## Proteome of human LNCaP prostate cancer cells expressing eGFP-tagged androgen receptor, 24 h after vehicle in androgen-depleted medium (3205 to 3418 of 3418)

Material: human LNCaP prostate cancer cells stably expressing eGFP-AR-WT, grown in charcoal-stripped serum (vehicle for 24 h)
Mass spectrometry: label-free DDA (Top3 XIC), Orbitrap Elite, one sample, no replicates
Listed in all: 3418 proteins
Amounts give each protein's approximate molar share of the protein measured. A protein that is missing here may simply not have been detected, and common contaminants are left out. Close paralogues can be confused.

3205. MTERF4 (Transcription termination factor 4, mitochondrial)	6.2 ppm
3206. COQ3 (Ubiquinone biosynthesis O-methyltransferase, mitochondrial)	6.2 ppm
3207. COIL (Coilin)	6.2 ppm
3208. PIEZO1 (Piezo-type mechanosensitive ion channel component 1)	6.2 ppm
3209. ANKRD13A (Ankyrin repeat domain-containing protein 13A)	6.1 ppm
3210. WDR6 (tRNA (34-2'-O)-methyltransferase regulator WDR6)	6.1 ppm
3211. MGAT1 (Alpha-1,3-mannosyl-glycoprotein 2-beta-N-acetylglucosaminyltransferase)	6.1 ppm
3212. METTL14 (N(6)-adenosine-methyltransferase non-catalytic subunit METTL14)	6 ppm
3213. ARPP19 (cAMP-regulated phosphoprotein 19)	6 ppm
3214. ADAMTS1 (A disintegrin and metalloproteinase with thrombospondin motifs 1)	6 ppm
3215. SLC25A15 (Mitochondrial ornithine transporter 1)	6 ppm
3216. PIK3R1 (Phosphatidylinositol 3-kinase regulatory subunit alpha)	6 ppm
3217. BRD4 (Bromodomain-containing protein 4)	5.9 ppm
3218. EML3 (Echinoderm microtubule-associated protein-like 3)	5.9 ppm
3219. MAN1A2 (Mannosyl-oligosaccharide 1,2-alpha-mannosidase IB)	5.9 ppm
3220. NOL8 (Nucleolar protein 8)	5.9 ppm
3221. AP1G2 (AP-1 complex subunit gamma-like 2)	5.9 ppm
3222. GDPD1 (Lysophospholipase D GDPD1)	5.9 ppm
3223. BLOC1S2 (Biogenesis of lysosome-related organelles complex 1 subunit 2)	5.9 ppm
3224. PPP2R1B (Serine/threonine-protein phosphatase 2A 65 kDa regulatory subunit A beta isoform)	5.9 ppm
3225. RINT1 (RAD50-interacting protein 1)	5.8 ppm
3226. HSPA13 (Heat shock 70 kDa protein 13)	5.8 ppm
3227. NEDD4L (E3 ubiquitin-protein ligase NEDD4-like)	5.8 ppm
3228. BIRC6 (Dual E2 ubiquitin-conjugating enzyme/E3 ubiquitin-protein ligase BIRC6)	5.8 ppm
3229. ASF1A (Histone chaperone ASF1A)	5.8 ppm
3230. PRKCI (Protein kinase C iota type)	5.7 ppm
3231. CORO7 (Coronin-7)	5.7 ppm
3232. TUBB8 (Tubulin beta-8 chain)	5.7 ppm
3233. WDR26 (WD repeat-containing protein 26)	5.7 ppm
3234. SPAG7 (Sperm-associated antigen 7)	5.6 ppm
3235. SEPTIN8 (Septin-8)	5.6 ppm
3236. HLA-A (HLA class I histocompatibility antigen, A alpha chain)	5.6 ppm
3237. LUC7L (Putative RNA-binding protein Luc7-like 1)	5.5 ppm
3238. ARHGEF16 (Rho guanine nucleotide exchange factor 16)	5.5 ppm
3239. IREB2 (Iron-responsive element-binding protein 2)	5.5 ppm
3240. CC2D1B (Coiled-coil and C2 domain-containing protein 1B)	5.5 ppm
3241. IKBKB (Inhibitor of nuclear factor kappa-B kinase subunit beta)	5.5 ppm
3242. STAT2 (Signal transducer and activator of transcription 2)	5.4 ppm
3243. THEM6 (Protein THEM6)	5.4 ppm
3244. RANBP9 (Ran-binding protein 9)	5.4 ppm
3245. MVD (Diphosphomevalonate decarboxylase)	5.4 ppm
3246. MAP4K4 (Mitogen-activated protein kinase kinase kinase kinase 4)	5.4 ppm
3247. CCDC117 (Coiled-coil domain-containing protein 117)	5.4 ppm
3248. EIF4G3 (Eukaryotic translation initiation factor 4 gamma 3)	5.4 ppm
3249. BOD1L1 (Biorientation of chromosomes in cell division protein 1-like 1)	5.3 ppm
3250. AP3M1 (AP-3 complex subunit mu-1)	5.3 ppm
3251. AATF (Protein AATF)	5.3 ppm
3252. CHCHD5 (Coiled-coil-helix-coiled-coil-helix domain-containing protein 5)	5.3 ppm
3253. TPMT (Thiopurine S-methyltransferase)	5.3 ppm
3254. PCM1 (Pericentriolar material 1 protein)	5.2 ppm
3255. NUB1 (NEDD8 ultimate buster 1)	5.2 ppm
3256. ANKRD44 (Serine/threonine-protein phosphatase 6 regulatory ankyrin repeat subunit B)	5.2 ppm
3257. BRAT1 (Integrator complex assembly factor BRAT1)	5.2 ppm
3258. PPP4R1 (Serine/threonine-protein phosphatase 4 regulatory subunit 1)	5.1 ppm
3259. ITGA6 (Integrin alpha-6)	5 ppm
3260. RNF2 (E3 ubiquitin-protein ligase RING2)	5 ppm
3261. GTF2H2 (General transcription factor IIH subunit 2)	5 ppm
3262. LMBRD2 (G-protein coupled receptor-associated protein LMBRD2)	4.9 ppm
3263. SOAT1 (Sterol O-acyltransferase 1)	4.9 ppm
3264. ARFGEF2 (Brefeldin A-inhibited guanine nucleotide-exchange protein 2)	4.9 ppm
3265. UBE2T (Ubiquitin-conjugating enzyme E2 T)	4.9 ppm
3266. YTHDF1 (YTH domain-containing family protein 1)	4.9 ppm
3267. LMAN2L (VIP36-like protein)	4.9 ppm
3268. WRNIP1 (ATPase WRNIP1)	4.9 ppm
3269. SLC4A4 (Electrogenic sodium bicarbonate cotransporter 1)	4.9 ppm
3270. ELOA (Elongin-A)	4.8 ppm
3271. PML (Protein PML)	4.8 ppm
3272. ISYNA1 (Inositol-3-phosphate synthase 1)	4.8 ppm
3273. EPB41L1 (Band 4.1-like protein 1)	4.8 ppm
3274. PANK4 (4'-phosphopantetheine phosphatase)	4.8 ppm
3275. AFF4 (AF4/FMR2 family member 4)	4.8 ppm
3276. VPS35L (VPS35 endosomal protein-sorting factor-like)	4.7 ppm
3277. RAB23 (Ras-related protein Rab-23)	4.7 ppm
3278. HIP1R (Huntingtin-interacting protein 1-related protein)	4.7 ppm
3279. PIK3C2A (Phosphatidylinositol 4-phosphate 3-kinase C2 domain-containing subunit alpha)	4.7 ppm
3280. PHC3 (Polyhomeotic-like protein 3)	4.7 ppm
3281. RAB2B (Ras-related protein Rab-2B)	4.6 ppm
3282. LCMT1 (Leucine carboxyl methyltransferase 1)	4.6 ppm
3283. SLFN5 (Schlafen family member 5)	4.6 ppm
3284. POMP (Proteasome maturation protein)	4.6 ppm
3285. TRMT61A (tRNA (adenine(58)-N(1))-methyltransferase catalytic subunit TRMT61A)	4.6 ppm
3286. PFKFB2 (6-phosphofructo-2-kinase/fructose-2,6-bisphosphatase 2)	4.6 ppm
3287. UPF2 (Regulator of nonsense transcripts 2)	4.5 ppm
3288. FBXO7 (F-box only protein 7)	4.5 ppm
3289. STX18 (Syntaxin-18)	4.5 ppm
3290. FASTKD5 (FAST kinase domain-containing protein 5, mitochondrial)	4.4 ppm
3291. AKT1S1 (Proline-rich AKT1 substrate 1)	4.4 ppm
3292. TUBB6 (Tubulin beta-6 chain)	4.4 ppm
3293. COG8 (Conserved oligomeric Golgi complex subunit 8)	4.3 ppm
3294. PDK1 ([Pyruvate dehydrogenase (acetyl-transferring)] kinase isozyme 1, mitochondrial)	4.3 ppm
3295. AMFR (E3 ubiquitin-protein ligase AMFR)	4.3 ppm
3296. POLR1B (DNA-directed RNA polymerase I subunit RPA2)	4.3 ppm
3297. TACC1 (Transforming acidic coiled-coil-containing protein 1)	4.3 ppm
3298. SLC4A1AP (Kanadaptin)	4.3 ppm
3299. FAR1 (Fatty acyl-CoA reductase 1)	4.3 ppm
3300. SMARCD1 (SWI/SNF-related matrix-associated actin-dependent regulator of chromatin subfamily D member 1)	4.3 ppm
3301. GNL3L (Guanine nucleotide-binding protein-like 3-like protein)	4.3 ppm
3302. KIAA1143 (Uncharacterized protein KIAA1143)	4.2 ppm
3303. MTMR6 (Phosphatidylinositol-3,5-bisphosphate 3-phosphatase MTMR6)	4.2 ppm
3304. UBE2E3 (Ubiquitin-conjugating enzyme E2 E3)	4.2 ppm
3305. VPS26C (Vacuolar protein sorting-associated protein 26C)	4.1 ppm
3306. FASTKD2 (FAST kinase domain-containing protein 2, mitochondrial)	4.1 ppm
3307. CTBS (Di-N-acetylchitobiase)	4 ppm
3308. LAMA5 (Laminin subunit alpha-5)	4 ppm
3309. PVR (Poliovirus receptor)	4 ppm
3310. MCTP2 (Multiple C2 and transmembrane domain-containing protein 2)	4 ppm
3311. RIMOC1 (RAB7A-interacting MON1-CCZ1 complex subunit 1)	3.9 ppm
3312. TGOLN2 (Trans-Golgi network integral membrane protein 2)	3.9 ppm
3313. COQ5 (2-methoxy-6-polyprenyl-1,4-benzoquinol methylase, mitochondrial)	3.8 ppm
3314. COQ6 (Ubiquinone biosynthesis monooxygenase COQ6, mitochondrial)	3.8 ppm
3315. CST3 (Cystatin-C)	3.8 ppm
3316. CEP43 (Centrosomal protein 43)	3.8 ppm
3317. PTPRS (Receptor-type tyrosine-protein phosphatase S)	3.8 ppm
3318. PI4KA (Phosphatidylinositol 4-kinase alpha)	3.8 ppm
3319. MTCL2 (Microtubule cross-linking factor 2)	3.8 ppm
3320. PKP4 (Plakophilin-4)	3.8 ppm
3321. PRKAG1 (5'-AMP-activated protein kinase subunit gamma-1)	3.7 ppm
3322. JAG1 (Protein jagged-1)	3.6 ppm
3323. CERS4 (Ceramide synthase 4)	3.6 ppm
3324. MAGEA10 (Melanoma-associated antigen 10)	3.6 ppm
3325. WAC (WW domain-containing adapter protein with coiled-coil)	3.6 ppm
3326. STX8 (Syntaxin-8)	3.5 ppm
3327. RPE (Ribulose-phosphate 3-epimerase)	3.5 ppm
3328. CREBBP (CREB-binding protein)	3.5 ppm
3329. TLE1 (Transducin-like enhancer protein 1)	3.5 ppm
3330. SUN2 (SUN domain-containing protein 2)	3.4 ppm
3331. FAM120C (Constitutive coactivator of PPAR-gamma-like protein 2)	3.3 ppm
3332. WDR48 (WD repeat-containing protein 48)	3.3 ppm
3333. TRIM56 (E3 ubiquitin-protein ligase TRIM56)	3.3 ppm
3334. H3-3A (Histone H3.3)	3.3 ppm
3335. REXO4 (RNA exonuclease 4)	3.3 ppm
3336. NCOA7 (Nuclear receptor coactivator 7)	3.3 ppm
3337. ASH2L (Set1/Ash2 histone methyltransferase complex subunit ASH2)	3.2 ppm
3338. EHMT2 (Histone-lysine N-methyltransferase EHMT2)	3.2 ppm
3339. UBR1 (E3 ubiquitin-protein ligase UBR1)	3.2 ppm
3340. ST7 (Suppressor of tumorigenicity 7 protein)	3.2 ppm
3341. SRA1 (Steroid receptor RNA activator 1)	3.2 ppm
3342. GRK2 (Beta-adrenergic receptor kinase 1)	3.2 ppm
3343. RBM27 (RNA-binding protein 27)	3 ppm
3344. DPF2 (Zinc finger protein ubi-d4)	3 ppm
3345. TNRC6B (Trinucleotide repeat-containing gene 6B protein)	3 ppm
3346. SDCBP (Syntenin-1)	3 ppm
3347. DCP1A (mRNA-decapping enzyme 1A)	3 ppm
3348. FANCI (Fanconi anemia group I protein)	3 ppm
3349. ZC3H13 (Zinc finger CCCH domain-containing protein 13)	2.9 ppm
3350. BUD13 (BUD13 homolog)	2.9 ppm
3351. SLC27A2 (Long-chain fatty acid transport protein 2)	2.9 ppm
3352. CDK13 (Cyclin-dependent kinase 13)	2.9 ppm
3353. KCT2 (Keratinocyte-associated transmembrane protein 2)	2.9 ppm
3354. SPAG5 (Sperm-associated antigen 5)	2.9 ppm
3355. NLRX1 (NLR family member X1)	2.9 ppm
3356. CBR3 (Carbonyl reductase [NADPH] 3)	2.8 ppm
3357. TBC1D23 (TBC1 domain family member 23)	2.8 ppm
3358. NCOR2 (Nuclear receptor corepressor 2)	2.7 ppm
3359. STAM2 (Signal transducing adapter molecule 2)	2.7 ppm
3360. NEPRO (Nucleolus and neural progenitor protein)	2.7 ppm
3361. DNM3 (Dynamin-3)	2.7 ppm
3362. STRN4 (Striatin-4)	2.7 ppm
3363. HDAC6 (Protein deacetylase HDAC6)	2.7 ppm
3364. UBE2S (Ubiquitin-conjugating enzyme E2 S)	2.7 ppm
3365. RCHY1 (RING finger and CHY zinc finger domain-containing protein 1)	2.6 ppm
3366. RING1 (E3 ubiquitin-protein ligase RING1)	2.6 ppm
3367. GPKOW (G-patch domain and KOW motifs-containing protein)	2.6 ppm
3368. GIT1 (ARF GTPase-activating protein GIT1)	2.4 ppm
3369. MMS19 (MMS19 nucleotide excision repair protein homolog)	2.4 ppm
3370. PHF10 (PHD finger protein 10)	2.4 ppm
3371. RCOR3 (REST corepressor 3)	2.4 ppm
3372. MRGBP (MRG/MORF4L-binding protein)	2.4 ppm
3373. PTCD1 (Pentatricopeptide repeat-containing protein 1, mitochondrial)	2.4 ppm
3374. DHX8 (ATP-dependent RNA helicase DHX8)	2.2 ppm
3375. LRRFIP2 (Leucine-rich repeat flightless-interacting protein 2)	2.2 ppm
3376. RAI1 (Retinoic acid-induced protein 1)	2.2 ppm
3377. GTPBP6 (Putative GTP-binding protein 6)	2.1 ppm
3378. MAGED1 (Melanoma-associated antigen D1)	2.1 ppm
3379. KDM4B (Lysine-specific demethylase 4B)	2.1 ppm
3380. DPYSL3 (Dihydropyrimidinase-related protein 3)	2.1 ppm
3381. GOLGA7 (Golgin subfamily A member 7)	2.1 ppm
3382. OTUD6B (Deubiquitinase OTUD6B)	2.1 ppm
3383. SIN3B (Paired amphipathic helix protein Sin3b)	2.1 ppm
3384. RREB1 (Ras-responsive element-binding protein 1)	2 ppm
3385. EP400 (E1A-binding protein p400)	2 ppm
3386. SNX12 (Sorting nexin-12)	2 ppm
3387. MYLK (Myosin light chain kinase, smooth muscle)	2 ppm
3388. GPATCH8 (G patch domain-containing protein 8)	1.9 ppm
3389. TRMT10A (tRNA methyltransferase 10 homolog A)	1.9 ppm
3390. XRN1 (5'-3' exoribonuclease 1)	1.8 ppm
3391. RIPOR1 (Rho family-interacting cell polarization regulator 1)	1.8 ppm
3392. SIRT1 (NAD-dependent protein deacetylase sirtuin-1)	1.8 ppm
3393. RPP25L (Ribonuclease P protein subunit p25-like protein)	1.8 ppm
3394. VIRMA (Protein virilizer homolog)	1.8 ppm
3395. GALNT10 (Polypeptide N-acetylgalactosaminyltransferase 10)	1.7 ppm
3396. KIF20A (Kinesin-like protein KIF20A)	1.7 ppm
3397. PLS1 (Plastin-1)	1.6 ppm
3398. CHTF18 (Chromosome transmission fidelity protein 18 homolog)	1.5 ppm
3399. TUBB2A (Tubulin beta-2A chain)	1.5 ppm
3400. GTF3C3 (General transcription factor 3C polypeptide 3)	1.5 ppm
3401. SLC25A25 (Mitochondrial adenyl nucleotide antiporter SLC25A25)	1.5 ppm
3402. KIF5C (Kinesin heavy chain isoform 5C)	1.3 ppm
3403. PLEKHA6 (Pleckstrin homology domain-containing family A member 6)	1.3 ppm
3404. NELFCD (Negative elongation factor C/D)	1.3 ppm
3405. FLAD1 (FAD synthase)	1.2 ppm
3406. GABPA (GA-binding protein alpha chain)	1.2 ppm
3407. LRRN1 (Leucine-rich repeat neuronal protein 1)	1.2 ppm
3408. TACC3 (Transforming acidic coiled-coil-containing protein 3)	1 ppm
3409. COL6A1 (Collagen alpha-1(VI) chain)	0.9 ppm
3410. TUBAL3 (Tubulin alpha chain-like 3)	0.87 ppm
3411. SNTA1 (Alpha-1-syntrophin)	0.78 ppm
3412. ZNF148 (Zinc finger protein 148)	0.72 ppm
3413. PAK1IP1 (p21-activated protein kinase-interacting protein 1)	0.7 ppm
3414. TLN2 (Talin-2)	0.65 ppm
3415. SYNE2 (Nesprin-2)	0.52 ppm
3416. TLK1 (Serine/threonine-protein kinase tousled-like 1)	0.5 ppm
3417. TBC1D4 (TBC1 domain family member 4)	0.36 ppm
3418. ATP6V0C (V-type proton ATPase 16 kDa proteolipid subunit c)	0.18 ppm